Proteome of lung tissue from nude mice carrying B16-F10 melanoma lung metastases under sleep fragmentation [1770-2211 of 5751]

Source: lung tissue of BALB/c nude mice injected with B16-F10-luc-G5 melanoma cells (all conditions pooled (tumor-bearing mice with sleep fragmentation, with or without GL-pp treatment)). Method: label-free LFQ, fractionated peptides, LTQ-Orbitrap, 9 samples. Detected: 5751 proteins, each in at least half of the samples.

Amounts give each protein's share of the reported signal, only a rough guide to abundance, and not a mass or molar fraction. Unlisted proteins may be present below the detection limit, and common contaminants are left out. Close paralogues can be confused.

Rank	Symbol	Description	Abundance (ppm)	Seen in
1770	Zbp1	Z-DNA-binding protein 1	59	9/9
1771	U2surp	U2 snRNP-associated SURP motif-containing protein	59	9/9
1772	Spcs2	Signal peptidase complex subunit 2	59	9/9
1773	Macf1		59	9/9
1774	Mfge8	Lactadherin	59	9/9
1775	Gipc1	PDZ domain-containing protein GIPC1	59	9/9
1776	Sf1	Splicing factor 1	59	9/9
1777	Nes	Nestin	59	9/9
1778	Myl9	Myosin regulatory light polypeptide 9	59	9/9
1779	Map4k4	non-specific serine/threonine protein kinase	59	9/9
1780	Cacna2d1	Voltage-dependent calcium channel subunit alpha-2/delta-1	59	9/9
1781	Uba6	Ubiquitin-like modifier-activating enzyme 6	59	9/9
1782	Slc34a2	Sodium-dependent phosphate transport protein 2B	59	9/9
1783	Fech	Ferrochelatase, mitochondrial	59	9/9
1784	Sec63	Translocation protein SEC63 homolog	59	9/9
1785	Hip1r	Huntingtin-interacting protein 1-related protein	59	9/9
1786	Pbdc1	Protein PBDC1	59	9/9
1787	Gmds	GDP-mannose 4,6 dehydratase	58	9/9
1788	Ndufa7	NADH dehydrogenase [ubiquinone] 1 alpha subcomplex subunit 7	58	9/9
1789	Camk1	Calcium/calmodulin-dependent protein kinase type 1	58	9/9
1790	Sf3b6	Splicing factor 3B subunit 6	58	9/9
1791	P01915	H-2 class II histocompatibility antigen, E-D beta chain	58	9/9
1792	Abcb7	Iron-sulfur clusters transporter ABCB7, mitochondrial	58	9/9
1793	Fam114a2	Protein FAM114A2	58	9/9
1794	Mapkapk2	MAP kinase-activated protein kinase 2	58	9/9
1795	Actr1b	Beta-centractin	58	9/9
1796	Srl	Sarcalumenin	58	9/9
1797	Pfkm	ATP-dependent 6-phosphofructokinase, muscle type	58	9/9
1798	Adgre5	Adhesion G protein-coupled receptor E5	58	9/9
1799	Cmpk1	UMP-CMP kinase	58	8/9
1800	Mcm4	DNA replication licensing factor MCM4	58	9/9
1801	Rad21	Double-strand-break repair protein rad21 homolog	58	9/9
1802	Chchd2	Coiled-coil-helix-coiled-coil-helix domain-containing protein 2	58	9/9
1803	Sar1a	Small COPII coat GTPase SAR1A	57	8/9
1804	Parp9	Protein mono-ADP-ribosyltransferase PARP9	57	9/9
1805	Eif3h	Eukaryotic translation initiation factor 3 subunit H	57	9/9
1806	Bag6	Large proline-rich protein BAG6	57	9/9
1807	Hbb-y	Hemoglobin subunit epsilon-Y2	57	9/9
1808	Crat	Carnitine O-acetyltransferase	57	9/9
1809	Ppp1r12c	Protein phosphatase 1 regulatory subunit 12C	57	9/9
1810	Csad	Cysteine sulfinic acid decarboxylase	57	9/9
1811	Nt5c2	Cytosolic purine 5'-nucleotidase	57	9/9
1812	Nav2	Neuron navigator 2	57	9/9
1813	Ndufv3	NADH:ubiquinone oxidoreductase core subunit V3	57	9/9
1814	Nln	Neurolysin, mitochondrial	57	9/9
1815	Pepd	Xaa-Pro dipeptidase	57	9/9
1816	Farp1	FERM, ARHGEF and pleckstrin domain-containing protein 1	57	9/9
1817	Cfd	Complement factor D	57	9/9
1818	Srrt	Serrate RNA effector molecule homolog	57	9/9
1819	Wdfy1	WD repeat and FYVE domain-containing protein 1	57	9/9
1820	Dtx3l	E3 ubiquitin-protein ligase DTX3L	56	9/9
1821	Smu1	WD40 repeat-containing protein SMU1	56	9/9
1822	Vps26b	Vacuolar protein sorting-associated protein 26B	56	9/9
1823	Ppm1f	Protein phosphatase 1F	56	9/9
1824	Ppp3r1	Calcineurin subunit B type 1	56	9/9
1825	G3bp2	Ras GTPase-activating protein-binding protein 2	56	9/9
1826	Sh3bp1	SH3 domain-binding protein 1	56	9/9
1827	Epb42	Protein 4.2	56	9/9
1828	Ipo4	Importin-4	56	9/9
1829	Ubfd1	Ubiquitin domain-containing protein UBFD1	56	8/9
1830	Set	Protein SET	56	9/9
1831	Stau1	Double-stranded RNA-binding protein Staufen homolog 1	56	9/9
1832	Tcirg1	V-type proton ATPase subunit a	56	9/9
1833	Ppic	Peptidyl-prolyl cis-trans isomerase C	56	9/9
1834	Uba3	NEDD8-activating enzyme E1 catalytic subunit	56	9/9
1835	Kras	GTPase KRas	56	9/9
1836	Ints7	Integrator complex subunit 7	56	9/9
1837	Rpl17	Large ribosomal subunit protein uL22	55	9/9
1838	Fkbp15	FK506-binding protein 15	55	9/9
1839	Mrc1	Macrophage mannose receptor 1	55	9/9
1840	Rps26	Small ribosomal subunit protein eS26	55	9/9
1841	Adss1	Adenylosuccinate synthetase isozyme 1	55	9/9
1842	Arl6ip5	PRA1 family protein 3	55	9/9
1843	Fnta	Protein farnesyltransferase/geranylgeranyltransferase type-1 subunit alpha	55	9/9
1844	Nrdc	Nardilysin	55	9/9
1845	Igkv5-39	Immunoglobulin kappa variable 5-39	55	9/9
1846	Tm9sf2	Transmembrane 9 superfamily member 2	55	9/9
1847	Rin3	Ras and Rab interactor 3	55	9/9
1848	Gm20441	glutathione transferase	55	9/9
1849	Gnao1	Guanine nucleotide-binding protein G(o) subunit alpha	55	9/9
1850	Fam114a1	Protein Noxp20	55	9/9
1851	Mrc2	C-type mannose receptor 2	54	9/9
1852	Ppbp	Chemokine subfamily B Cys-X-Cys	54	9/9
1853	Kmt2d	Histone-lysine N-methyltransferase 2D	54	8/9
1854	Met	Hepatocyte growth factor receptor	54	9/9
1855	Chmp3	Charged multivesicular body protein 3	54	9/9
1856	Ube2z	Ubiquitin-conjugating enzyme E2 Z	54	9/9
1857	Prpf6	Pre-mRNA-processing factor 6	54	9/9
1858	Usp4	Ubiquitin carboxyl-terminal hydrolase 4	54	9/9
1859	Itgb3	Integrin beta-3	54	9/9
1860	Tax1bp1	Tax1-binding protein 1 homolog	54	9/9
1861	Caskin2	Caskin-2	54	9/9
1862	Mrpl12	Large ribosomal subunit protein bL12m	54	9/9
1863	Mapk12	Mitogen-activated protein kinase 12	54	7/9
1864	Tsfm	Elongation factor Ts, mitochondrial	54	9/9
1865	Snrpg	Small nuclear ribonucleoprotein G	54	8/9
1866	Gnpda1	Glucosamine-6-phosphate deaminase 1	54	9/9
1867	P01878	Ig alpha chain C region	54	9/9
1868	Mmut	Methylmalonyl-CoA mutase, mitochondrial	54	9/9
1869	Cops5	COP9 signalosome complex subunit 5	54	9/9
1870	Macroh2a1	Core histone macro-H2A.1	54	9/9
1871	Synrg	Synergin gamma	54	9/9
1872	Tap1	Antigen peptide transporter 1	54	9/9
1873	Sgpl1	Sphingosine-1-phosphate lyase 1	53	9/9
1874	Ly6c1	Lymphocyte antigen 6C1	53	9/9
1875	Exoc7	Exocyst complex component 7	53	9/9
1876	Ebp	3-beta-hydroxysteroid-Delta(8),Delta(7)-isomerase	53	8/9
1877	Abca8a	ABC-type organic anion transporter ABCA8A	53	9/9
1878	Mapre2	Microtubule-associated protein RP/EB family member 2	53	9/9
1879	Prkg1	cGMP-dependent protein kinase 1	53	9/9
1880	Rasa2	Ras GTPase-activating protein 2	53	8/9
1881	Clec14a	C-type lectin domain family 14 member A	53	9/9
1882	Kpna4	Importin subunit alpha-3	53	9/9
1883	Cspg4	Chondroitin sulfate proteoglycan 4	53	9/9
1884	Mtrex	Exosome RNA helicase MTR4	53	9/9
1885	Akr1b8	Aldose reductase-related protein 2	53	9/9
1886	Tm9sf3	Transmembrane 9 superfamily member 3	53	9/9
1887	Triobp	TRIO and F-actin-binding protein	53	9/9
1888	Mrps35	Small ribosomal subunit protein mS35	53	9/9
1889	Nhlrc2	NHL repeat-containing protein 2	53	9/9
1890	Mat2b	Methionine adenosyltransferase 2 subunit beta	52	9/9
1891	Snap29	Synaptosomal-associated protein 29	52	9/9
1892	Vwa8	von Willebrand factor A domain-containing protein 8	52	9/9
1893	Farsa	Phenylalanine--tRNA ligase alpha subunit	52	9/9
1894	Rasa3	Ras GTPase-activating protein 3	52	9/9
1895	Bag1	BAG family molecular chaperone regulator 1	52	9/9
1896	Cmas	N-acylneuraminate cytidylyltransferase	52	9/9
1897	Hcls1	Hematopoietic lineage cell-specific protein	52	9/9
1898	Aacs	Acetoacetyl-CoA synthetase	52	9/9
1899	Asah1	Acid ceramidase	52	9/9
1900	Dynll2	Dynein light chain 2, cytoplasmic	52	9/9
1901	Tor1aip2	Torsin-1A-interacting protein 2	52	9/9
1902	Nit2	Omega-amidase NIT2	52	9/9
1903	Smc2	Structural maintenance of chromosomes protein 2	52	9/9
1904	Nufip2	FMR1-interacting protein NUFIP2	52	9/9
1905	Inf2	Inverted formin-2	52	9/9
1906	Zfr	Zinc finger RNA-binding protein	52	9/9
1907	Acox1	Peroxisomal acyl-coenzyme A oxidase 1	52	9/9
1908	Sirt2	NAD-dependent protein deacetylase sirtuin-2	52	9/9
1909	Spart	Spartin	52	9/9
1910	Efnb1	Ephrin-B1	52	9/9
1911	Rpa2	Replication protein A 32 kDa subunit	52	9/9
1912	Palld	Palladin	52	9/9
1913	Ndufa13	NADH dehydrogenase [ubiquinone] 1 alpha subcomplex subunit 13	52	9/9
1914	Ncstn	Nicastrin	52	9/9
1915	Ndufb9	NADH dehydrogenase [ubiquinone] 1 beta subcomplex subunit 9	52	9/9
1916	Gstt2	Glutathione S-transferase theta-2	51	9/9
1917	Ptprf	Receptor-type tyrosine-protein phosphatase F	51	9/9
1918	Xrcc5	X-ray repair cross-complementing protein 5	51	9/9
1919	Sec14l4	SEC14-like protein 4	51	9/9
1920	Necap2	Adaptin ear-binding coat-associated protein 2	51	9/9
1921	Cd81	CD81 antigen	51	9/9
1922	Palm	Paralemmin-1	51	9/9
1923	Erh	Enhancer of rudimentary homolog	51	9/9
1924	Cavin3	Caveolae-associated protein 3	51	9/9
1925	Prpf4	U4/U6 small nuclear ribonucleoprotein Prp4	51	9/9
1926	Ddx19a	ATP-dependent RNA helicase DDX19A	51	9/9
1927	Endod1	Endonuclease domain-containing 1 protein	51	9/9
1928	Mia2	Melanoma inhibitory activity protein 2	51	9/9
1929	Ppp2r5d	Serine/threonine-protein phosphatase 2A 56 kDa regulatory subunit	51	9/9
1930	Cstb	Cystatin-B	51	9/9
1931	Adipoq	Adiponectin	51	9/9
1932	Rpa1	Replication protein A 70 kDa DNA-binding subunit	51	9/9
1933	Cul5	Cullin-5	51	9/9
1934	Fam177a1	Protein FAM177A1	51	9/9
1935	Ago2	Protein argonaute-2	51	9/9
1936	Cdk4	Cyclin-dependent kinase 4	51	9/9
1937	Tbc1d15	TBC1 domain family member 15	51	9/9
1938	Crym	Ketimine reductase mu-crystallin	51	9/9
1939	Kpna6	Importin subunit alpha-7	51	9/9
1940	Srm	Spermidine synthase	51	9/9
1941	S100a6	Protein S100-A6	50	7/9
1942	Parp1	Poly [ADP-ribose] polymerase 1	50	9/9
1943	Tmem109	Voltage-gated monoatomic cation channel TMEM109	50	9/9
1944	Slco2a1	Solute carrier organic anion transporter family member 2A1	50	9/9
1945	Mfap4	Microfibril-associated glycoprotein 4	50	9/9
1946	Plekha5	Pleckstrin homology domain containing, family A member 5	50	9/9
1947	Acad8	Isobutyryl-CoA dehydrogenase, mitochondrial	50	9/9
1948	Ctsg	Cathepsin G	50	9/9
1949	Aco1	Cytoplasmic aconitate hydratase	50	9/9
1950	Irgm2	Immunity-related GTPase family M protein 2	50	9/9
1951	Skic3	Superkiller complex protein 3	50	9/9
1952	Mlana	Melan-A	50	9/9
1953	Aip	AH receptor-interacting protein	50	9/9
1954	Ptrh2	Peptidyl-tRNA hydrolase 2, mitochondrial	50	9/9
1955	Ptpn1	Tyrosine-protein phosphatase non-receptor type 1	50	9/9
1956	Dsg4	Desmoglein-4	50	7/9
1957	Itga6	Integrin alpha-6	50	9/9
1958	Dtna	Dystrobrevin alpha	50	9/9
1959	Myl3	Myosin light chain 3	50	9/9
1960	Cds2	Phosphatidate cytidylyltransferase 2	50	9/9
1961	Stub1	E3 ubiquitin-protein ligase CHIP	50	9/9
1962	Phactr4	Phosphatase and actin regulator 4	50	9/9
1963	Dhrs7	Dehydrogenase/reductase SDR family member 7	49	9/9
1964	Gng5	Guanine nucleotide-binding protein G(I)/G(S)/G(O) subunit gamma-5	49	9/9
1965	Gpihbp1	Glycosylphosphatidylinositol-anchored high density lipoprotein-binding protein 1	49	9/9
1966	Eif2a	Eukaryotic translation initiation factor 2A	49	9/9
1967	Saa4	Serum amyloid A-4 protein	49	9/9
1968	Agk	Acylglycerol kinase, mitochondrial	49	9/9
1969	Trim25	E3 ubiquitin/ISG15 ligase TRIM25	49	9/9
1970	Rnmt	mRNA cap guanine-N(7) methyltransferase	49	9/9
1971	Dctn4	Dynactin subunit 4	49	9/9
1972	Magoh/Magohb	Protein mago nashi homolog	49	9/9
1973	Rac2	Ras-related C3 botulinum toxin substrate 2	49	8/9
1974	Rnaset2	Ribonuclease T2	49	9/9
1975	Trnt1	CCA tRNA nucleotidyltransferase 1, mitochondrial	49	9/9
1976	Rps6ka1	Ribosomal protein S6 kinase alpha-1	49	9/9
1977	Ciapin1	Anamorsin	49	9/9
1978	Ugt1a6	UDP-glucuronosyltransferase 1A6	49	9/9
1979	Strn4	Striatin-4	49	9/9
1980	P18528	Ig heavy chain V region 6.96	49	9/9
1981	Rps29	Small ribosomal subunit protein uS14	49	9/9
1982	Scrib	Protein scribble homolog	48	9/9
1983	Rcn1	Reticulocalbin-1	48	9/9
1984	Ceacam1	Cell adhesion molecule CEACAM1	48	9/9
1985	Ddx42	ATP-dependent RNA helicase DDX42	48	9/9
1986	Smarcc2	SWI/SNF complex subunit SMARCC2	48	9/9
1987	Ifi30	Gamma-interferon-inducible lysosomal thiol reductase	48	9/9
1988	Pik3r2	Phosphatidylinositol 3-kinase regulatory subunit beta	48	8/9
1989	Skt	Sickle tail protein	48	9/9
1990	Gng2	Guanine nucleotide-binding protein G(I)/G(S)/G(O) subunit gamma-2	48	9/9
1991	Itsn2	Intersectin-2	48	9/9
1992	Ndufb4	NADH dehydrogenase [ubiquinone] 1 beta subcomplex subunit 4	48	9/9
1993	Nav3	Neuron navigator 3	48	9/9
1994	Cenpv	Centromere protein V	48	9/9
1995	Vps16	Vacuolar protein sorting-associated protein 16 homolog	48	9/9
1996	Eif2ak2	Interferon-induced, double-stranded RNA-activated protein kinase	48	9/9
1997	Gstt3	Glutathione S-transferase theta-3	48	9/9
1998	Acvrl1	Activin receptor type-1-like	48	9/9
1999	Dpy30	Protein dpy-30 homolog	48	8/9
2000	Tnpo1	Transportin-1	48	9/9
2001	Chtop	Chromatin target of PRMT1 protein	48	8/9
2002	Tmed4	Transmembrane emp24 domain-containing protein 4	48	9/9
2003	Psmb9	Proteasome subunit beta type-9	47	9/9
2004	Hnrnpdl	Heterogeneous nuclear ribonucleoprotein D-like	47	9/9
2005	Nit1	Deaminated glutathione amidase	47	9/9
2006	Dbt	Lipoamide acyltransferase component of branched-chain alpha-keto acid dehydrogenase complex, mitochondrial	47	9/9
2007	Lgmn	Legumain	47	9/9
2008	Lss	Lanosterol synthase	47	9/9
2009	Lsm8	U6 snRNA-associated Sm-like protein LSm8	47	9/9
2010	Agrn	Agrin	47	9/9
2011	Hmox2	Heme oxygenase 2	47	9/9
2012	Ndufa6	NADH dehydrogenase [ubiquinone] 1 alpha subcomplex subunit 6	47	9/9
2013	Vta1	Vacuolar protein sorting-associated protein VTA1 homolog	47	9/9
2014	Gbp5	Guanylate-binding protein 5	47	9/9
2015	Stag2	Cohesin subunit SA-2	47	9/9
2016	Map3k20	Mitogen-activated protein kinase kinase kinase 20	47	9/9
2017	Golga5	Golgin subfamily A member 5	47	9/9
2018	Gnai3	Guanine nucleotide-binding protein G(i) subunit alpha-3	47	9/9
2019	Arf5	ADP-ribosylation factor 5	47	8/9
2020	Mlycd	Malonyl-CoA decarboxylase, mitochondrial	47	9/9
2021	Sec16a	Protein transport protein Sec16A	46	9/9
2022	Sh3pxd2b	SH3 and PX domain-containing protein 2B	46	9/9
2023	Cul4a	Cullin-4A	46	9/9
2024	Slc45a2	Membrane-associated transporter protein	46	9/9
2025	Wasf2	Actin-binding protein WASF2	46	9/9
2026	Specc1l	Cytospin-A	46	9/9
2027	Arpc5l	Actin-related protein 2/3 complex subunit 5-like protein	46	9/9
2028	Casp8	Caspase-8	46	9/9
2029	Exosc10	Exosome complex component 10	46	9/9
2030	Tiprl	TIP41-like protein	46	9/9
2031	Lsm2	U6 snRNA-associated Sm-like protein LSm2	46	9/9
2032	Wasl	Actin nucleation-promoting factor WASL	46	9/9
2033	Nutf2	Nuclear transport factor 2	46	8/9
2034	Rpl22l1	Ribosomal protein eL22-like 1	46	9/9
2035	Stat2	Signal transducer and activator of transcription 2	46	9/9
2036	Stim1	Stromal interaction molecule 1	46	9/9
2037	Rrm2	Ribonucleoside-diphosphate reductase subunit M2	46	9/9
2038	Itgav	Integrin alpha-V	46	9/9
2039	Txnrd2	Thioredoxin reductase 2, mitochondrial	46	9/9
2040	Ndufa5	NADH dehydrogenase [ubiquinone] 1 alpha subcomplex subunit 5	46	9/9
2041	Arhgef7	Rho guanine nucleotide exchange factor 7	46	9/9
2042	Ak1	Adenylate kinase isoenzyme 1	46	9/9
2043	Crot	Peroxisomal carnitine O-octanoyltransferase	46	9/9
2044	Gtf3c4	General transcription factor 3C polypeptide 4	45	9/9
2045	Mogs	Mannosyl-oligosaccharide glucosidase	45	9/9
2046	Mecp2	Methyl-CpG-binding protein 2	45	9/9
2047	Rpl35a	Large ribosomal subunit protein eL33	45	9/9
2048	Gar1	H/ACA ribonucleoprotein complex subunit 1	45	9/9
2049	Pcdh1	Protocadherin 1	45	9/9
2050	Nrcam	Neuronal cell adhesion molecule	45	9/9
2051	Nub1	NEDD8 ultimate buster 1	45	9/9
2052	Sntb1	Beta-1-syntrophin	45	9/9
2053	Trip10	Cdc42-interacting protein 4	45	9/9
2054	Wdr37	WD repeat-containing protein 37	45	9/9
2055	Gsk3a	Glycogen synthase kinase-3 alpha	45	9/9
2056	Golga2	Golgin subfamily A member 2	45	9/9
2057	Rad50	DNA repair protein RAD50	45	9/9
2058	Ece1	Endothelin-converting enzyme 1	45	9/9
2059	Exoc1	Exocyst complex component 1	45	9/9
2060	Clip2	CAP-Gly domain-containing linker protein 2	45	9/9
2061	Slc1a5	Neutral amino acid transporter B(0)	45	9/9
2062	Pds5a	Sister chromatid cohesion protein PDS5 homolog A	45	9/9
2063	Tsnax	Translin-associated protein X	45	9/9
2064	Cars1	Cysteine--tRNA ligase, cytoplasmic	45	9/9
2065	Lipe	Hormone-sensitive lipase	45	9/9
2066	Gfus	GDP-L-fucose synthase	45	9/9
2067	Anapc5	Anaphase-promoting complex subunit 5	45	9/9
2068	Gusb	Beta-glucuronidase	45	9/9
2069	Dock6	Dedicator of cytokinesis protein 6	45	9/9
2070	Stmn1	Stathmin	45	8/9
2071	P01645	Ig kappa chain V-V region HP 93G7	45	9/9
2072	Bcas2	Pre-mRNA-splicing factor SPF27	45	9/9
2073	Nqo2	Ribosyldihydronicotinamide dehydrogenase [quinone]	45	9/9
2074	Mrto4	mRNA turnover protein 4 homolog	44	9/9
2075	Eci2	Enoyl-CoA delta isomerase 2	44	9/9
2076	Atg2b	Autophagy-related protein 2 homolog B	44	9/9
2077	Son	Protein SON	44	9/9
2078	Me2	NAD-dependent malic enzyme, mitochondrial	44	9/9
2079	Hpgd	15-hydroxyprostaglandin dehydrogenase [NAD(+)]	44	9/9
2080	Clasp2	CLIP-associating protein 2	44	9/9
2081	Akt1	RAC-alpha serine/threonine-protein kinase	44	9/9
2082	Psmf1	Proteasome inhibitor PI31 subunit	44	9/9
2083	Arfgef1	Brefeldin A-inhibited guanine nucleotide-exchange protein 1	44	9/9
2084	Cstf3	Cleavage stimulation factor subunit 3	44	9/9
2085	Prmt5	Protein arginine N-methyltransferase 5	44	9/9
2086	Slc25a20	Mitochondrial carnitine/acylcarnitine carrier protein	44	9/9
2087	Stoml2	Stomatin-like protein 2, mitochondrial	44	9/9
2088	Dip2b	Disco-interacting protein 2 homolog B	44	9/9
2089	Acot13	Acyl-coenzyme A thioesterase 13	44	9/9
2090	Grpel1	GrpE protein homolog 1, mitochondrial	44	9/9
2091	Ncor1	Nuclear receptor corepressor 1	44	9/9
2092	Armc10	Armadillo repeat-containing protein 10	44	9/9
2093	Ssr1	Translocon-associated protein subunit alpha	44	9/9
2094	Lbr	Delta(14)-sterol reductase LBR	43	9/9
2095	Map7d1	MAP7 domain-containing protein 1	43	9/9
2096	Get4	Golgi to ER traffic protein 4 homolog	43	9/9
2097	Stk4	Serine/threonine-protein kinase 4	43	9/9
2098	Fam98a	Protein FAM98A	43	9/9
2099	Pqbp1	Polyglutamine-binding protein 1	43	8/9
2100	Sec24c	SEC24 homolog C, COPII coat complex component	43	9/9
2101	Slc25a1	Tricarboxylate transport protein, mitochondrial	43	9/9
2102	Thumpd1	THUMP domain-containing protein 1	43	9/9
2103	Tial1	Nucleolysin TIAR	43	9/9
2104	Tmod1	Tropomodulin-1	43	9/9
2105	Cemip2	Cell surface hyaluronidase	43	9/9
2106	Ykt6	Synaptobrevin homolog YKT6	43	8/9
2107	Pitpnm2	Membrane-associated phosphatidylinositol transfer protein 2	43	9/9
2108	Cisd2	CDGSH iron-sulfur domain-containing protein 2	43	9/9
2109	Cyp20a1	Cytochrome P450 20A1	43	9/9
2110	Sun2	SUN domain-containing protein 2	42	9/9
2111	Pycr3	Pyrroline-5-carboxylate reductase 3	42	8/9
2112	Cyp2s1	Cytochrome P450 2S1	42	9/9
2113	Kalrn	Kalirin	42	9/9
2114	Rcsd1	CapZ-interacting protein	42	9/9
2115	Daam1	Disheveled-associated activator of morphogenesis 1	42	9/9
2116	Ttn	Titin	42	9/9
2117	Zw10	Centromere/kinetochore protein zw10 homolog	42	9/9
2118	Cand2	Cullin-associated NEDD8-dissociated protein 2	42	9/9
2119	Rrm1	Ribonucleoside-diphosphate reductase large subunit	42	9/9
2120	Dpm1	Dolichol-phosphate mannosyltransferase subunit 1	42	9/9
2121	Nr3c1	Glucocorticoid receptor	42	9/9
2122	Alcam	CD166 antigen	42	9/9
2123	Smchd1	Structural maintenance of chromosomes flexible hinge domain-containing protein 1	42	9/9
2124	Dynlrb1	Dynein light chain roadblock-type 1	42	8/9
2125	Zc3h11a	Zinc finger CCCH domain-containing protein 11A	42	9/9
2126	Xpo7	Exportin-7	42	9/9
2127	Csnk2a2	Casein kinase II subunit alpha'	41	9/9
2128	Trappc8	Trafficking protein particle complex 8	41	9/9
2129	Rbm28	RNA-binding protein 28	41	9/9
2130	Mtor	Serine/threonine-protein kinase mTOR	41	9/9
2131	Pdhx	Pyruvate dehydrogenase protein X component, mitochondrial	41	9/9
2132	Sar1b	Small COPII coat GTPase SAR1B	41	8/9
2133	Appl2	DCC-interacting protein 13-beta	41	9/9
2134	Bicd2	Protein bicaudal D homolog 2	41	9/9
2135	Czib	CXXC motif containing zinc binding protein	41	9/9
2136	Nt5e	5'-nucleotidase	41	9/9
2137	Zmpste24	CAAX prenyl protease 1 homolog	41	9/9
2138	Calcoco1	Calcium-binding and coiled-coil domain-containing protein 1	41	9/9
2139	S100a11	Protein S100-A11	41	9/9
2140	Dnajc8	DnaJ homolog subfamily C member 8	41	9/9
2141	Pmm2	Phosphomannomutase 2	41	9/9
2142	Myo1e	Unconventional myosin-Ie	41	9/9
2143	Cops8	COP9 signalosome complex subunit 8	41	9/9
2144	Emc1	ER membrane protein complex subunit 1	41	9/9
2145	Hexa	Beta-hexosaminidase subunit alpha	41	9/9
2146	Mthfs	5-formyltetrahydrofolate cyclo-ligase	41	9/9
2147	Mcrip1	Mapk-regulated corepressor-interacting protein 1	41	9/9
2148	Naga	Alpha-N-acetylgalactosaminidase	41	9/9
2149	Erbin	Erbin	41	9/9
2150	Tollip	Toll-interacting protein	41	9/9
2151	Prkab2	5'-AMP-activated protein kinase subunit beta-2	40	6/9
2152	Pcm1	Pericentriolar material 1 protein	40	9/9
2153	Steap3	Metalloreductase STEAP3	40	9/9
2154	Synj1	Synaptojanin-1	40	9/9
2155	Dennd3	DENN domain-containing protein 3	40	9/9
2156	Dclk1	Serine/threonine-protein kinase DCLK1	40	9/9
2157	Ubap1	Ubiquitin-associated protein 1	40	9/9
2158	Lgals9	Galectin-9	40	9/9
2159	Mta1	Metastasis-associated protein MTA1	40	9/9
2160	Cd177	CD177 antigen	40	9/9
2161	Pura	Transcriptional activator protein Pur-alpha	40	9/9
2162	Mical1	[F-actin]-monooxygenase MICAL1	40	9/9
2163	Ckmt2	Creatine kinase S-type, mitochondrial	40	9/9
2164	Ccar2	Cell cycle and apoptosis regulator protein 2	40	9/9
2165	Znf638	Zinc finger protein 638	40	9/9
2166	Rab31	Ras-related protein Rab-31	40	9/9
2167	Snx4	Sorting nexin-4	40	9/9
2168	Nmral1	NmrA-like family domain-containing protein 1	40	9/9
2169	Smc4	Structural maintenance of chromosomes protein 4	40	9/9
2170	Polr2a	DNA-directed RNA polymerase II subunit RPB1	40	9/9
2171	Nucb2	Nucleobindin-2	40	9/9
2172	Mri1	Methylthioribose-1-phosphate isomerase	40	9/9
2173	Yap1	Transcriptional coactivator YAP1	40	9/9
2174	Lama4	Laminin subunit alpha-4	40	9/9
2175	Azgp1	Zinc-alpha-2-glycoprotein	40	9/9
2176	Bdh1	D-beta-hydroxybutyrate dehydrogenase, mitochondrial	40	9/9
2177	Rhot1	Mitochondrial Rho GTPase 1	40	9/9
2178	Carmil1	F-actin-uncapping protein LRRC16A	40	9/9
2179	Ncbp1	Nuclear cap-binding protein subunit 1	40	9/9
2180	P2rx7	P2X purinoceptor 7	39	9/9
2181	Elane	Neutrophil elastase	39	8/9
2182	Kif21a	Kinesin-like protein KIF21A	39	9/9
2183	Hsd17b8	(3R)-3-hydroxyacyl-CoA dehydrogenase	39	9/9
2184	Atxn2	Ataxin-2	39	9/9
2185	Glyr1	Cytokine-like nuclear factor N-PAC	39	9/9
2186	Abca3	Phospholipid-transporting ATPase ABCA3	39	9/9
2187	Smap1	Stromal membrane-associated protein 1	39	9/9
2188	Iglc2/Iglc3	Ig lambda-2 chain C region	39	9/9
2189	Ighv14-1	Immunoglobulin heavy variable 14-1	39	9/9
2190	Septin6	Septin-6	39	9/9
2191	Anks1a	Ankyrin repeat and SAM domain-containing protein 1A	39	9/9
2192	Cd5l	CD5 antigen-like	39	9/9
2193	Csnk1a1	Casein kinase I isoform alpha	39	9/9
2194	Mpi	Mannose-6-phosphate isomerase	39	9/9
2195	Fkbp9	Peptidyl-prolyl cis-trans isomerase FKBP9	39	9/9
2196	Nenf	Neudesin	39	9/9
2197	Ythdf3	YTH domain-containing family protein 3	39	9/9
2198	Cdc16	Cell division cycle protein 16 homolog	39	9/9
2199	Snw1	SNW domain-containing protein 1	39	9/9
2200	Ubqln2	Ubiquilin-2	39	9/9
2201	Rab35	Ras-related protein Rab-35	39	9/9
2202	Baiap2	BAR/IMD domain-containing adapter protein 2	38	9/9
2203	Celf1	CUGBP Elav-like family member 1	38	9/9
2204	Emc2	ER membrane protein complex subunit 2	38	9/9
2205	Rela	Transcription factor p65	38	9/9
2206	Dis3	Exosome complex exonuclease RRP44	38	9/9
2207	Hmgcs2	Hydroxymethylglutaryl-CoA synthase, mitochondrial	38	9/9
2208	Fdxr	NADPH:adrenodoxin oxidoreductase, mitochondrial	38	9/9
2209	Cnpy3	Protein canopy homolog 3	38	9/9
2210	Nbeal1	Neurobeachin like 1	38	9/9
2211	Ncapd2	Condensin complex subunit 1	38	9/9